== ckap4 – Cytoskeleton-associated protein 4, Xenopus tropicalis ==

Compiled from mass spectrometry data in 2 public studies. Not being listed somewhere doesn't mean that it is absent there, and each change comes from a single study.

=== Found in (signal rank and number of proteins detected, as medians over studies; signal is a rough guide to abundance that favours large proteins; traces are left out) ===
back skin  no. 180 of 2100 (1 study)
stratum corneum  no. 110 of 290 (1 study)
toe tip  no. 490 of 2300 (1 study)
toe tip with claw  no. 660 of 2100 (1 study)

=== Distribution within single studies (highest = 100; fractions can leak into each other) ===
back skin 100, toe tip 24, toe tip with claw 17

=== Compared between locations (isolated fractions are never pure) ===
clawless outer toe tips vs back skin [Xenopus tropicalis]: 4.2x lower (n=3)
clawed inner toe tips vs back skin [Xenopus tropicalis]: 6x lower (n=3)